Title: Gallus gallus CSNK1E Casein kinase I isoform epsilon [Q5ZLL1]

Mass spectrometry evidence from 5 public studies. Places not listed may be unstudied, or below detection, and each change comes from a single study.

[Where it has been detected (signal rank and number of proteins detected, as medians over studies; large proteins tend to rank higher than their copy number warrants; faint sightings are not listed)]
- brain; no. 830 of 6300 (1 study)
- midbrain; no. 1300 of 5800 (1 study)
- bursa of Fabricius (Gallus gallus with Reticuloendotheliosis virus); no. 3000 of 5600 (1 study)
- DT40 cells; no. 3900 of 6100 (1 study)

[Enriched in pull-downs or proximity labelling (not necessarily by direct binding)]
- pull-downs of centriolar satellites from sucrose gradient fractions of chicken DT40 cells expressing PCM1-GFP; anti-GFP pull-down of PCM1-GFP vs IgG control pull-down: 7.4x (n=5)

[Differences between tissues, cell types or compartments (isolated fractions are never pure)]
- Gallus gallus embryo cells; migrasomes (collagen) vs cell body: 1.4x lower (n=3)
- Gallus gallus embryo cells; migrasomes (trypsin) vs cell body: 1.5x lower (n=2)